Chlorocebus sabaeus TCP1 (T-complex 1)

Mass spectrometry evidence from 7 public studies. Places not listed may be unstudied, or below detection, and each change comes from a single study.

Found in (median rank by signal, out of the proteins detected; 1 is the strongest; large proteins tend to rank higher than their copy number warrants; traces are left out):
  Vero E6 cells	no. 61 of 5100 (2 studies, 29 to 93)
  COS-7 cells	no. 92 of 7900 (1 study)
  Vero E6 cells (Chlorocebus sabaeus with Severe acute respiratory syndrome coronavirus 2)	no. 110 of 2900 (6 studies, 29 to 240)